**Arabidopsis thaliana TPS30 – Terpenoid synthase 30**

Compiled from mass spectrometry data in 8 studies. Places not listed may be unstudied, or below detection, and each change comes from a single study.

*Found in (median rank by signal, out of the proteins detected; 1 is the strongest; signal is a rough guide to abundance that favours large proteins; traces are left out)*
* root: no. 2400 of 7100 (4 studies, 1500 to 4800)
* whole plant: no. 4700 of 8400 (2 studies, 2700 to 6600)

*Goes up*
* Arabidopsis thaliana Col-0 plants | nitrogen starvation vs control with nitrogen | 14x (n=4)
* Arabidopsis thaliana plants | nitrogen starvation vs control with nitrogen, in atg5 knockout | 2.4x (n=4)
* Arabidopsis thaliana plants | nitrogen starvation vs control with nitrogen, in atg7 knockout | 2.2x (n=4)
* Arabidopsis thaliana plants | nitrogen starvation vs control with nitrogen, in atg8 nine-gene mutant | 1.8x (n=4)

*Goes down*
* roots of 14-day-old Arabidopsis thaliana seedlings grown on MS Gelzan plates | proUBQ10::sfGFP-MfnG (OMY-producing) vs wild type | 2.8x (n=3)
* whole seedlings of Arabidopsis thaliana Col-0 grown 3 days in the dark | 24 h white light vs 0 h (etiolated) | 9.3x (n=3)
* whole seedlings of Arabidopsis thaliana Col-0 grown 3 days in the dark | 72 h white light vs 0 h (etiolated) | 18x (n=3)
* whole seedlings of Arabidopsis thaliana Col-0 grown 3 days in the dark | 96 h white light vs 0 h (etiolated) | 46x (n=3)